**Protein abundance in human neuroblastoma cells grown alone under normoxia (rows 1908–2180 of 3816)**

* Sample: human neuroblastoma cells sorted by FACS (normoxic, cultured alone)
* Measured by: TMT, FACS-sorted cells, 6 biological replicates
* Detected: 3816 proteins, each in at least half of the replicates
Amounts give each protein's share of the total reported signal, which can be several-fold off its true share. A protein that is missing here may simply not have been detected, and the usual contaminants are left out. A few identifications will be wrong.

gene	amount (ppm)
ELAVL3	73
XRN1	73
PDGFRB	73
KAT8	73
GINS4	73
PPT1	73
TRA2A	73
ZNF638	73
DPM1	73
NUP85	73
CD2BP2	73
PRCC	73
EHD1	73
CKS1B	72
ATL1	72
AP3M1	72
VAV2	72
GCLC	72
UBR7	72
CTSC	72
CMPK1	72
NDUFS1	72
PSMB3	72
AS3MT	72
NDUFB11	71
CSNK2A2	71
MRPL16	71
C9orf78	71
NDUFC2	71
PSMG1	71
YME1L1	71
RBM10	71
CDH2	71
UNC45A	71
ASPSCR1	71
DARS2	71
AKR7A2	70
ZC3H14	70
C1orf174	70
NHP2	70
GINS3	70
PTPN11	70
GSE1	70
CDKN2AIP	70
RBM27	70
POGLUT1	70
PWP1	70
NUP35	70
SPIN1	70
GSK3B	69
ATAD2	69
NSDHL	69
CRIPT	69
CACNA2D1	69
NMD3	69
ARX/SHOX2/UNCX/…	68
UBE2S	68
IST1	68
MRPL49	68
PMM2	68
LSG1	68
GATAD2A	68
NUCB1	68
POLR2J/POLR2J3/POLR2J2	68
MBNL1	68
RTCA	68
MRPS30	68
DDX52	68
GTPBP1	68
EIF2B4	68
UBAP2	67
CUTA	67
CASP3	67
UBE2G1	67
URB2	67
CPSF2	67
FOXK1	67
SUMO3	67
NRDC	67
TFIP11	67
MRPL4	67
PPP1R18	67
RBM42	67
NOL3	67
FLNC	67
PBDC1	67
VPS4A	67
RPS6KA3	66
CHN1	66
UFL1	66
EXOSC4	66
PPP4C	66
DPF2	66
MRPL9	66
RAB1A	66
ASF1A	66
DDX20	66
MTX2	66
PSMA2	66
VPS4B	66
PDXDC1	66
GALNT2	66
PDCL3	66
NSA2	66
ARHGAP17	66
GTF3C5	65
RPRD1A	65
FN3KRP	65
POLR2D	65
RAB3GAP1	65
SNRPD1	65
OGFOD1	65
NUDT9	65
ACADVL	65
FKBP2	65
NFU1	65
C11orf96	65
NDRG1	64
TSFM	64
DHX16	64
POLR1B	64
SH3BGRL3	64
P3H1	64
SLC25A4	64
NDUFS2	64
NDUFAF4	64
NRAS/HRAS/KRAS	64
SPATS2	63
TUBB4A	63
RIDA	63
POLR1C	63
CERS2	63
NUP88	63
DHTKD1	63
SDHB	63
MXRA7	63
DR1	63
COASY	63
GNE	62
LYPLA2	62
HDGFL3	62
NCK1	62
PPWD1	62
LDB1	62
BMS1	62
UBE2C	62
ERLIN1	62
CRACD	62
HPF1	62
RABL6	62
UFC1	62
PPP2R5E	62
VPS26A	62
PRP4K	62
CTBP1	62
CMTR1	62
RHOB	61
HSPA4L	61
PMPCA	61
PPP1CC	61
NIPSNAP2	61
WDR74	61
POLR2C	61
ATP13A1	61
DHPS	61
IDH3A	61
TOMM22	61
BCL7A	61
FADS1	60
SMN1	60
DHCR24	60
RAB21	60
SEPTIN10	60
PREB	60
FADS2	60
DCTN4	60
STK39	60
TMOD3	60
PAXBP1	60
PCYT1A	60
SPTLC1	60
PRTFDC1	60
SH3BGRL	60
ABCB6	60
CNPY3	60
SUN1	60
DFFA	60
EXOSC9	59
IDH3B	59
NOSIP	59
MAP1S	59
GNL1	59
CTNNA2	59
NOC4L	59
TWF1	59
PAIP2	59
GATD3	59
LIMS1/LIMS3/LIMS4	59
CHRAC1	59
FMR1	59
THOC2	59
PTGR1	59
GAMT	59
MRPS22	59
HOOK3	58
SAMD1	58
GOLGA3	58
TBX3	58
UFSP2	58
ARIH1	58
KNOP1	58
SMPD4	58
MAP2K2	58
WNK1	58
NLE1	58
ARF6	58
PPM1A	57
PINX1	57
EIF4EBP1	57
NDC1	57
TMA16	57
DCTN5	57
GPAT4	57
NUDCD2	57
TUBGCP3	57
SCAMP1	57
NDUFB4	57
POLA2	57
HYPK	57
SQSTM1	57
SCARB1	57
CLUH	57
PTPA	57
HEXB	57
UBXN1	57
CNTN1	56
SREK1	56
PRPF38B	56
GTF2F2	56
CTNNB1	56
PFKL	56
MRPL45	56
NHLRC2	56
PRKACA	56
WDR47	56
OXA1L	56
PRPSAP2	56
ZMYND8	56
KAT7	56
NUP54	55
CLPP	55
TMEM214	55
FIP1L1	55
GSS	55
SPTBN2	55
MRPL10	55
TRRAP	55
CSNK1E	55
TYMS	55
TRMT6	55
NUP37	55
OSTC	55
ATP5MF	55
SNX12	55
LSM12	54
LEMD2	54
MYBBP1A	54
HPCAL1/HPCA	54
RASA4B/RASA4	54
LSM14B	54
KIDINS220	54
ARL8A	54
NELFA	54